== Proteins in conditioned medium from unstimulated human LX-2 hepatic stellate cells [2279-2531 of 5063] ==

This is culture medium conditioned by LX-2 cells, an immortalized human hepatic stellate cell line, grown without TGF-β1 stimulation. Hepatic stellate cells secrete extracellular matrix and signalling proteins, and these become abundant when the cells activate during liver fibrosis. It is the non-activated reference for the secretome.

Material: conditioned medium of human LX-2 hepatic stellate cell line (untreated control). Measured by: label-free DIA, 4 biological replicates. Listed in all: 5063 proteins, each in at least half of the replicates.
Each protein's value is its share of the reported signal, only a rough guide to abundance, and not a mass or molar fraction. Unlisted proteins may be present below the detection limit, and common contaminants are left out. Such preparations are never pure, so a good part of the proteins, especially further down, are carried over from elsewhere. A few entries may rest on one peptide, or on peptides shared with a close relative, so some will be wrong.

QTRT1, Queuine tRNA-ribosyltransferase catalytic subunit 1  32 ppm, usual location: cytoplasm and mitochondrion
XPO5, Exportin-5  32 ppm, usual location: nucleus and cytoplasm
USP8, Ubiquitin carboxyl-terminal hydrolase 8  32 ppm, usual location: cytoplasm and nucleus
SLC7A1, High affinity cationic amino acid transporter 1  32 ppm, usual location: cell membrane
CGGBP1, CGG triplet repeat-binding protein 1  32 ppm, usual location: nucleus
SP100, Nuclear autoantigen Sp-100  32 ppm, usual location: nucleus and pml body
CCNB1, G2/mitotic-specific cyclin-B1  32 ppm, usual location: cytoplasm and nucleus
NELFE, Negative elongation factor E  32 ppm, usual location: nucleus and chromosome
ARFIP1, Arfaptin-1  32 ppm, usual location: Golgi
RIC8A, Chaperone Ric-8A  32 ppm, usual location: cytoplasm and cell cortex
UBE2R2, Ubiquitin-conjugating enzyme E2 R2  32 ppm
EBNA1BP2, Probable rRNA-processing protein EBP2  32 ppm, usual location: nucleus and nucleolus
GNPDA2, Glucosamine-6-phosphate deaminase 2  32 ppm, usual location: cytoplasm
PIK3IP1, Phosphoinositide-3-kinase-interacting protein 1  32 ppm, usual location: cell membrane
VPS16, Vacuolar protein sorting-associated protein 16 homolog  32 ppm, usual location: late endosome membrane and lysosome
RAB2A, Ras-related protein Rab-2A  32 ppm, usual location: endoplasmic reticulum and melanosome
RABIF, Guanine nucleotide exchange factor MSS4  32 ppm
MYLK, Myosin light chain kinase, smooth muscle  32 ppm, usual location: cytoplasm and cell projection
POLA1, DNA polymerase alpha catalytic subunit  32 ppm, usual location: nucleus and cytoplasm
ACIN1, Apoptotic chromatin condensation inducer in the nucleus  32 ppm, usual location: nucleus and nucleoplasm
NFYB, Nuclear transcription factor Y subunit beta  32 ppm, usual location: nucleus
ADAM12, Disintegrin and metalloproteinase domain-containing protein 12  32 ppm, usual location: cell membrane and secreted
CELF1, CUGBP Elav-like family member 1  32 ppm, usual location: nucleus and cytoplasm
RAB18, Ras-related protein Rab-18  32 ppm, usual location: endoplasmic reticulum and Golgi
PCK2, Phosphoenolpyruvate carboxykinase [GTP], mitochondrial  32 ppm, usual location: mitochondrion
NUDT9, ADP-ribose pyrophosphatase, mitochondrial  32 ppm, usual location: mitochondrion
NCSTN, Nicastrin  32 ppm, usual location: membrane and cytoplasmic vesicle membrane
NUP85, Nuclear pore complex protein Nup85  32 ppm, usual location: nucleus and nuclear pore complex
RAB3B, Ras-related protein Rab-3B  31 ppm, usual location: cell membrane and Golgi
GPALPP1, GPALPP motifs-containing protein 1  31 ppm
CDC73, Parafibromin  31 ppm, usual location: nucleus
USP36, Ubiquitin carboxyl-terminal hydrolase 36  31 ppm, usual location: nucleus and nucleolus
PRAF2, PRA1 family protein 2  31 ppm, usual location: endosome membrane
JAM3, Junctional adhesion molecule C  31 ppm, usual location: cell membrane and cell junction
TGOLN2, Trans-Golgi network integral membrane protein 2  31 ppm, usual location: cell membrane and Golgi
EXOC6B, Exocyst complex component 6B  31 ppm
CDK5RAP3, CDK5 regulatory subunit-associated protein 3  31 ppm, usual location: endoplasmic reticulum and cytoplasm
LZIC, Protein LZIC  31 ppm
ACSL4, Long-chain-fatty-acid--CoA ligase 4  31 ppm, usual location: mitochondrion and peroxisome
ALDH18A1, Delta-1-pyrroline-5-carboxylate synthase  31 ppm, usual location: mitochondrion
NFKB1, Nuclear factor NF-kappa-B p105 subunit  31 ppm, usual location: cytoplasm and nucleus
AP3M1, AP-3 complex subunit mu-1  31 ppm, usual location: Golgi and cytoplasmic vesicle membrane
CC2D1A, Coiled-coil and C2 domain-containing protein 1A  31 ppm, usual location: cytoplasm and nucleus
DNM1, Dynamin-1  31 ppm, usual location: cell membrane and membrane
ADGRE5, Adhesion G protein-coupled receptor E5  31 ppm, usual location: cell membrane and secreted
HMOX2, Heme oxygenase 2  31 ppm, usual location: microsome membrane and endoplasmic reticulum
GCLC, Glutamate--cysteine ligase catalytic subunit  31 ppm
TACC1, Transforming acidic coiled-coil-containing protein 1  31 ppm, usual location: cytoplasm and nucleus
LCMT1, Leucine carboxyl methyltransferase 1  31 ppm
COL7A1, Collagen alpha-1(VII) chain  31 ppm, usual location: secreted and extracellular space
MCF2L, Guanine nucleotide exchange factor DBS  31 ppm, usual location: cytoplasm and cell membrane
MARCKSL1, MARCKS-related protein  31 ppm, usual location: cytoplasm and cytoskeleton
PUS7, Pseudouridylate synthase 7 homolog  31 ppm, usual location: nucleus
EML3, Echinoderm microtubule-associated protein-like 3  31 ppm, usual location: cytoplasm and cytoskeleton
TACC3, Transforming acidic coiled-coil-containing protein 3  31 ppm, usual location: cytoplasm and cytoskeleton
LOXL1, Lysyl oxidase homolog 1  31 ppm, usual location: secreted and extracellular space
PLS3, Isoform of P13797, Plastin-3  31 ppm
SH3GLB1, Endophilin-B1  31 ppm, usual location: cytoplasm and Golgi
QSOX2, Sulfhydryl oxidase 2  31 ppm, usual location: membrane and secreted
EXOSC2, Exosome complex component RRP4  31 ppm, usual location: cytoplasm and nucleus
STAT3, Signal transducer and activator of transcription 3  31 ppm, usual location: cytoplasm and nucleus
UBE2L6, Ubiquitin/ISG15-conjugating enzyme E2 L6  31 ppm
PRADC1, Protease-associated domain-containing protein 1  31 ppm, usual location: secreted
NPM3, Nucleoplasmin-3  31 ppm, usual location: nucleus and nucleolus
NOL11, Nucleolar protein 11  30 ppm, usual location: nucleus and nucleolus
ITGA6, Integrin alpha-6  30 ppm, usual location: cell membrane
CD14, Monocyte differentiation antigen CD14  30 ppm, usual location: cell membrane and secreted
PRPF31, U4/U6 small nuclear ribonucleoprotein Prp31  30 ppm, usual location: nucleus and cajal body
IK, Protein Red  30 ppm, usual location: nucleus and nucleoplasm
LRRC20, Leucine-rich repeat-containing protein 20  30 ppm
ARHGEF40, Rho guanine nucleotide exchange factor 40  30 ppm, usual location: cytoplasm
POLR2H, DNA-directed RNA polymerases I, II, and III subunit RPABC3  30 ppm, usual location: nucleus and nucleolus
NUDT3, Diphosphoinositol polyphosphate phosphohydrolase 1  30 ppm, usual location: cytoplasm and nucleus
TSG101, Tumor susceptibility gene 101 protein  30 ppm, usual location: cytoplasm and early endosome membrane
COCH, Cochlin  30 ppm, usual location: secreted and extracellular space
SPG21, Maspardin  30 ppm, usual location: cytoplasm and cytosol
LNPEP, Leucyl-cystinyl aminopeptidase  30 ppm, usual location: cell membrane and secreted
GNAQ, Guanine nucleotide-binding protein G(q) subunit alpha  30 ppm, usual location: cell membrane and Golgi
PM20D2, Xaa-Arg dipeptidase  30 ppm
COPS7A, COP9 signalosome complex subunit 7a  30 ppm, usual location: cytoplasm and nucleus
AKT1S1, Proline-rich AKT1 substrate 1  30 ppm, usual location: cytoplasm and cytosol
GINS4, DNA replication complex GINS protein SLD5  30 ppm, usual location: nucleus and chromosome
ZNF185, Zinc finger protein 185  30 ppm, usual location: cytoplasm and cytoskeleton
TOM1L2, TOM1-like protein 2  30 ppm
DNAJB11, DnaJ homolog subfamily B member 11  30 ppm, usual location: endoplasmic reticulum
ATP5PO, ATP synthase peripheral stalk subunit OSCP, mitochondrial  30 ppm, usual location: mitochondrion
BAX, Apoptosis regulator BAX  30 ppm, usual location: mitochondrion and cytoplasm
SMARCB1, SWI/SNF-related matrix-associated actin-dependent regulator of chromatin subfamily B member 1  30 ppm, usual location: nucleus
NCAM1, Neural cell adhesion molecule 1  30 ppm, usual location: cell membrane and secreted
SAMD9, Sterile alpha motif domain-containing protein 9  30 ppm, usual location: cytoplasm
PUDP, Pseudouridine-5'-phosphatase  30 ppm
HGFAC, Hepatocyte growth factor activator serine protease  30 ppm, usual location: secreted
ROBO1, Roundabout homolog 1  30 ppm, usual location: cell membrane and cell projection
CNOT1, CCR4-NOT transcription complex subunit 1  30 ppm, usual location: cytoplasm and p-body
CFH, Complement factor H  30 ppm, usual location: secreted
GALK1, Galactokinase  30 ppm
C1GALT1C1, C1GALT1-specific chaperone 1  30 ppm, usual location: membrane
USP10, Ubiquitin carboxyl-terminal hydrolase 10  30 ppm, usual location: cytoplasm and nucleus
LUC7L3, Luc7-like protein 3  30 ppm, usual location: nucleus
RAP2B, Ras-related protein Rap-2b  30 ppm, usual location: recycling endosome membrane
MCMBP, Mini-chromosome maintenance complex-binding protein  30 ppm, usual location: nucleus
IGSF8, Immunoglobulin superfamily member 8  30 ppm, usual location: cell membrane
SRRM1, Serine/arginine repetitive matrix protein 1  30 ppm, usual location: nucleus
AKAP8L, A-kinase anchor protein 8-like  29 ppm, usual location: nucleus and pml body
NFYC, Nuclear transcription factor Y subunit gamma  29 ppm, usual location: nucleus
SART3, Spliceosome associated factor 3, U4/U6 recycling protein  29 ppm, usual location: nucleus and nucleoplasm
PRPF40A, Pre-mRNA-processing factor 40 homolog A  29 ppm, usual location: nucleus
IAH1, Isoamyl acetate-hydrolyzing esterase 1 homolog  29 ppm
KIFBP, KIF-binding protein  29 ppm, usual location: cytoplasm and cytoskeleton
CAD, Multifunctional protein CAD  29 ppm, usual location: cytoplasm and nucleus
UBE2O, (E3-independent) E2 ubiquitin-conjugating enzyme  29 ppm, usual location: cytoplasm and nucleus
BAG2, BAG family molecular chaperone regulator 2  29 ppm
TXNL4A, Thioredoxin-like protein 4A  29 ppm, usual location: nucleus
RAB3A, Ras-related protein Rab-3A  29 ppm, usual location: cytoplasm and cytosol
HMOX1, Heme oxygenase 1  29 ppm, usual location: endoplasmic reticulum
NUP43, Nucleoporin Nup43  29 ppm, usual location: chromosome and centromere
HEBP2, Heme-binding protein 2  29 ppm, usual location: cytoplasm and mitochondrion
RTN1, Reticulon-1  29 ppm, usual location: endoplasmic reticulum and Golgi
DIABLO, Diablo IAP-binding mitochondrial protein  29 ppm, usual location: mitochondrion and cytoplasm
UBR7, Putative E3 ubiquitin-protein ligase UBR7  29 ppm
QKI, KH domain-containing RNA-binding protein QKI  29 ppm, usual location: nucleus and cytoplasm
NDRG2, Protein NDRG2  29 ppm, usual location: cytoplasm and perinuclear region
NLE1, Notchless protein homolog 1  29 ppm, usual location: nucleus and nucleolus
PGLYRP2, N-acetylmuramoyl-L-alanine amidase  29 ppm, usual location: secreted and membrane
SAP18, Histone deacetylase complex subunit SAP18  29 ppm, usual location: nucleus and cytoplasm
THOC2, THO complex subunit 2  29 ppm, usual location: nucleus and cytoplasm
DUSP23, Dual specificity protein phosphatase 23  29 ppm, usual location: cytoplasm and cytosol
SMAP, Small acidic protein  29 ppm
EPS8, Epidermal growth factor receptor kinase substrate 8  29 ppm, usual location: cytoplasm and cell cortex
NCAPD2, Condensin complex subunit 1  29 ppm, usual location: nucleus and cytoplasm
MRGPRF, Mas-related G-protein coupled receptor member F  29 ppm, usual location: cell membrane
BMPER, BMP-binding endothelial regulator protein  29 ppm, usual location: secreted
TBC1D9B, TBC1 domain family member 9B  29 ppm, usual location: membrane
IGFBP2, Insulin-like growth factor-binding protein 2  29 ppm, usual location: secreted
WDR12, Ribosome biogenesis protein WDR12  29 ppm, usual location: nucleus and nucleolus
ADI1, Acireductone dioxygenase  29 ppm, usual location: cytoplasm and nucleus
DUSP12, Dual specificity protein phosphatase 12  29 ppm, usual location: nucleus and cytoplasm
PRPF3, U4/U6 small nuclear ribonucleoprotein Prp3  29 ppm, usual location: nucleus
RDH11, Retinol dehydrogenase 11  29 ppm, usual location: endoplasmic reticulum
HERC4, Probable E3 ubiquitin-protein ligase HERC4  29 ppm, usual location: cytoplasm and cytosol
MBD3, Methyl-CpG-binding domain protein 3  29 ppm, usual location: nucleus and chromosome
PDS5A, Sister chromatid cohesion protein PDS5 homolog A  29 ppm, usual location: nucleus
GRSF1, G-rich sequence factor 1  29 ppm, usual location: mitochondrion and cytoplasm
PRKAB1, 5'-AMP-activated protein kinase subunit beta-1  28 ppm
CORO7, Coronin-7  28 ppm, usual location: Golgi and cytoplasmic vesicle
GTF2E1, General transcription factor IIE subunit 1  28 ppm, usual location: nucleus
LYAR, Cell growth-regulating nucleolar protein  28 ppm, usual location: nucleus and nucleolus
WDR48, WD repeat-containing protein 48  28 ppm, usual location: nucleus and cytoplasm
STRN, Striatin  28 ppm, usual location: cytoplasm and membrane
NCK1, SH2/SH3 adapter protein NCK1  28 ppm, usual location: cytoplasm and endoplasmic reticulum
TM9SF3, Transmembrane 9 superfamily member 3  28 ppm, usual location: membrane
WDR13, WD repeat-containing protein 13  28 ppm, usual location: nucleus
EIF4E2, Eukaryotic translation initiation factor 4E type 2  28 ppm, usual location: cytoplasm and p-body
TRIP6, Thyroid receptor-interacting protein 6  28 ppm, usual location: cytoplasm and cytoskeleton
PIH1D1, PIH1 domain-containing protein 1  28 ppm, usual location: nucleus
NRGN, Neurogranin  28 ppm
DDX39A, ATP-dependent RNA helicase DDX39A  28 ppm, usual location: nucleus and cytoplasm
PRPF6, Pre-mRNA-processing factor 6  28 ppm, usual location: nucleus and nucleoplasm
ASH2L, Set1/Ash2 histone methyltransferase complex subunit ASH2  28 ppm, usual location: nucleus
DNPH1, 5-hydroxymethyl-dUMP N-hydrolase  28 ppm, usual location: cytoplasm and nucleus
SIL1, Nucleotide exchange factor SIL1  28 ppm, usual location: endoplasmic reticulum
CNTN1, Contactin-1  28 ppm, usual location: cell membrane
SMC4, Structural maintenance of chromosomes protein 4  28 ppm, usual location: nucleus and cytoplasm
SIPA1, Signal-induced proliferation-associated protein 1  28 ppm, usual location: nucleus and cytoplasm
ADAR, Double-stranded RNA-specific adenosine deaminase  28 ppm, usual location: cytoplasm and nucleus
ABAT, 4-aminobutyrate aminotransferase, mitochondrial  28 ppm, usual location: mitochondrion
EMD, Emerin  28 ppm, usual location: nucleus
ERI3, ERI1 exoribonuclease 3  28 ppm
USP11, Ubiquitin carboxyl-terminal hydrolase 11  28 ppm, usual location: nucleus and cytoplasm
POLR2B, DNA-directed RNA polymerase II subunit RPB2  28 ppm, usual location: nucleus
CFDP1, Craniofacial development protein 1  28 ppm, usual location: chromosome and centromere
CYP20A1, Cytochrome P450 20A1  28 ppm, usual location: membrane
NAT10, RNA cytidine acetyltransferase  28 ppm, usual location: nucleus and nucleolus
SNX27, Sorting nexin-27  28 ppm, usual location: early endosome membrane and cytoplasm
VPS26B, Vacuolar protein sorting-associated protein 26B  28 ppm, usual location: cytoplasm and membrane
NSUN2, RNA cytosine C(5)-methyltransferase NSUN2  28 ppm, usual location: nucleus and nucleolus
SH3KBP1, SH3 domain-containing kinase-binding protein 1  28 ppm, usual location: cytoplasm and cytoskeleton
WDR3, WD repeat-containing protein 3  28 ppm, usual location: nucleus and nucleolus
BUD31, Protein BUD31 homolog  28 ppm, usual location: nucleus
IGF2, Insulin-like growth factor 2  28 ppm, usual location: secreted
RSF1, Remodeling and spacing factor 1  28 ppm, usual location: nucleus
ATP6V1H, V-type proton ATPase subunit H  28 ppm, usual location: cytoplasmic vesicle and clathrin-coated vesicle membrane
STXBP3, Syntaxin-binding protein 3  28 ppm, usual location: cytoplasm and cytosol
LSM12, Protein LSM12  28 ppm, usual location: cytoplasm
INPP1, Inositol polyphosphate 1-phosphatase  28 ppm
NIFK, MKI67 FHA domain-interacting nucleolar phosphoprotein  28 ppm, usual location: nucleus and nucleolus
BPNT2, Golgi-resident adenosine 3',5'-bisphosphate 3'-phosphatase  28 ppm, usual location: Golgi
PPWD1, Peptidylprolyl isomerase domain and WD repeat-containing protein 1  28 ppm, usual location: nucleus
USP19, Ubiquitin carboxyl-terminal hydrolase 19  28 ppm, usual location: endoplasmic reticulum
RPRD1A, Regulation of nuclear pre-mRNA domain-containing protein 1A  28 ppm, usual location: nucleus
MAD2L1, Mitotic spindle assembly checkpoint protein MAD2A  28 ppm, usual location: nucleus and chromosome
FMR1, Fragile X messenger ribonucleoprotein 1  28 ppm, usual location: cytoplasm and cytoplasmic ribonucleoprotein granule
MAP7D1, MAP7 domain-containing protein 1  27 ppm, usual location: cytoplasm and cytoskeleton
POLE4, DNA polymerase epsilon subunit 4  27 ppm, usual location: nucleus
LRPAP1, Alpha-2-macroglobulin receptor-associated protein  27 ppm, usual location: rough endoplasmic reticulum lumen and endoplasmic reticulum
SMCHD1, Structural maintenance of chromosomes flexible hinge domain-containing protein 1  27 ppm, usual location: chromosome
PSMD10, 26S proteasome non-ATPase regulatory subunit 10  27 ppm, usual location: cytoplasm and nucleus
HDAC1, Histone deacetylase 1  27 ppm, usual location: nucleus
TBC1D2, TBC1 domain family member 2A  27 ppm, usual location: cytoplasm and cytoplasmic vesicle
PTPN23, Tyrosine-protein phosphatase non-receptor type 23  27 ppm, usual location: nucleus and cytoplasm
KDM1A, Lysine-specific histone demethylase 1A  27 ppm, usual location: nucleus and chromosome
AP3S1, AP-3 complex subunit sigma-1  27 ppm, usual location: Golgi and cytoplasmic vesicle membrane
ANKRD13A, Ankyrin repeat domain-containing protein 13A  27 ppm, usual location: cell membrane and late endosome
MORF4L1, Mortality factor 4-like protein 1  27 ppm, usual location: nucleus
RFC5, Replication factor C subunit 5  27 ppm, usual location: nucleus
YTHDF2, YTH domain-containing family protein 2  27 ppm, usual location: cytoplasm and cytosol
QTRT2, Queuine tRNA-ribosyltransferase accessory subunit 2  27 ppm, usual location: cytoplasm and mitochondrion
CTSH, Pro-cathepsin H  27 ppm, usual location: lysosome
IFIT3, Interferon-induced protein with tetratricopeptide repeats 3  27 ppm, usual location: cytoplasm and mitochondrion
RAB23, Ras-related protein Rab-23  27 ppm, usual location: cell membrane and cytoplasm
ARL1, ADP-ribosylation factor-like protein 1  27 ppm, usual location: Golgi and membrane
NOL7, U3 small nucleolar RNA-associated protein NOL7  27 ppm, usual location: nucleus and nucleolus
KIF2A, Kinesin-like protein KIF2A  27 ppm, usual location: cytoplasm and cytoskeleton
LRPPRC, Leucine-rich PPR motif-containing protein, mitochondrial  27 ppm, usual location: mitochondrion and nucleus
EML4, Echinoderm microtubule-associated protein-like 4  27 ppm, usual location: cytoplasm and cytoskeleton
KLC2, Kinesin light chain 2  27 ppm, usual location: cytoplasm and cytoskeleton
CHMP2B, Charged multivesicular body protein 2b  27 ppm, usual location: cytoplasm and cytosol
ALDH1A3, Retinaldehyde dehydrogenase 3  27 ppm, usual location: cytoplasm
AGO1, Protein argonaute-1  27 ppm, usual location: cytoplasm and p-body
SEZ6L2, Seizure 6-like protein 2  27 ppm, usual location: cell membrane and endoplasmic reticulum
DIS3L2, DIS3-like exonuclease 2  27 ppm, usual location: cytoplasm and p-body
PPP4R2, Serine/threonine-protein phosphatase 4 regulatory subunit 2  27 ppm, usual location: cytoplasm and cytoskeleton
CSNK1A1, Casein kinase I isoform alpha  27 ppm, usual location: cytoplasm and cytoskeleton
CSRP2, Cysteine and glycine-rich protein 2  27 ppm, usual location: nucleus
ADAMTS7, A disintegrin and metalloproteinase with thrombospondin motifs 7  27 ppm, usual location: secreted and extracellular space
FAHD2A, Oxaloacetate tautomerase FAHD2A, mitochondrial  27 ppm, usual location: mitochondrion
FAM98A, Protein FAM98A  27 ppm
GOLGA7, Golgin subfamily A member 7  27 ppm, usual location: Golgi
CCDC134, Coiled-coil domain-containing protein 134  27 ppm, usual location: endoplasmic reticulum and secreted
XRCC4, DNA repair protein XRCC4  27 ppm, usual location: nucleus and chromosome
EXOC7, Exocyst complex component 7  27 ppm, usual location: cytoplasm and cytosol
DNAJC17, DnaJ homolog subfamily C member 17  27 ppm, usual location: cytoplasm and nucleus
PAIP2, Polyadenylate-binding protein-interacting protein 2  27 ppm, usual location: cytoplasm
TP53, Cellular tumor antigen p53  27 ppm, usual location: cytoplasm and nucleus
PAK1IP1, p21-activated protein kinase-interacting protein 1  27 ppm, usual location: nucleus and nucleolus
ACAA1, 3-ketoacyl-CoA thiolase, peroxisomal  27 ppm, usual location: peroxisome
UBAC1, Ubiquitin-associated domain-containing protein 1  27 ppm, usual location: cytoplasm
UTP4, U3 small nucleolar RNA-associated protein 4 homolog  26 ppm, usual location: nucleus and nucleolus
FSD1, Fibronectin type III and SPRY domain-containing protein 1  26 ppm, usual location: cytoplasm and cytoskeleton
B4GALT4, Beta-1,4-galactosyltransferase 4  26 ppm, usual location: Golgi and secreted
RFC4, Replication factor C subunit 4  26 ppm, usual location: nucleus
AQR, RNA helicase aquarius  26 ppm, usual location: nucleus and nucleoplasm
NANP, N-acylneuraminate-9-phosphatase  26 ppm
STRBP, Spermatid perinuclear RNA-binding protein  26 ppm, usual location: cytoplasm
SMARCD2, SWI/SNF-related matrix-associated actin-dependent regulator of chromatin subfamily D member 2  26 ppm, usual location: nucleus
ABRAXAS2, BRISC complex subunit Abraxas 2  26 ppm, usual location: cytoplasm and nucleus
ICE2, Little elongation complex subunit 2  26 ppm, usual location: nucleus
RBM22, Pre-mRNA-splicing factor RBM22  26 ppm, usual location: nucleus and cytoplasm
SSC5D, Soluble scavenger receptor cysteine-rich domain-containing protein SSC5D  26 ppm, usual location: secreted and cytoplasm
HS6ST1, Heparan-sulfate 6-O-sulfotransferase 1  26 ppm, usual location: membrane
NECAP1, Adaptin ear-binding coat-associated protein 1  26 ppm, usual location: cytoplasmic vesicle and clathrin-coated vesicle membrane
CASP3, Caspase-3  26 ppm, usual location: cytoplasm
QNG1, Queuosine 5'-phosphate N-glycosylase/hydrolase  26 ppm